== ptsN (Nitrogen regulatory protein) in Escherichia coli ==

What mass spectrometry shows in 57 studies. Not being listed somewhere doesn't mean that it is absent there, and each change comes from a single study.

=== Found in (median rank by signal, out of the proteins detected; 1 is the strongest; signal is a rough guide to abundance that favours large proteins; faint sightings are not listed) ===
* cultured cells (Escherichia coli with Escherichia virus T7); rank 700 of 2700 (1 study)
* cultured cells (Escherichia coli with Escherichia phage hildybeyeler); rank 960 of 2400 (1 study)
* cultured cells; rank 870 of 1900 (50 studies, middle half 720 to 1000)
* adhered cells; rank 650 of 950 (1 study)
* cultured cells (Escherichia coli with Piromyces finnis); rank 840 of 1600 (1 study)
* biofilm; rank 1200 of 2100 (2 studies)

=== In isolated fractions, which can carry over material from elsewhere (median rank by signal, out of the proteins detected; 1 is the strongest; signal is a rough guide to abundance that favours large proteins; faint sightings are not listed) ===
* cultured cells, soluble fraction; rank 530 of 2100 (1 study)
* cultured cells, insoluble fraction; rank 640 of 2200 (1 study)

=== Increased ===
* 90 min outgrowth vs stationary phase (0 min) [Escherichia coli K-12 cells growing in LB]: 3.2x (n=2)
* nitroxoline-resistant mutant M10 vs wild type [Escherichia coli ATCC 25922 grown to early stationary phase in Mueller-Hinton broth]: 1.5x (n=4)
* evolved K4Me1 vs K4e parental strain [engineered formatotrophic Escherichia coli K4 strains]: 2.5x (n=3)
* evolved K4Me2 vs K4e parental strain [engineered formatotrophic Escherichia coli K4 strains]: 2.7x (n=3)

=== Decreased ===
* evolved K4Me2 vs K4e parental strain, during mevalonate production [engineered formatotrophic Escherichia coli K4 strains carrying the mevalonate pathway plasmid]: 1.7x (n=4)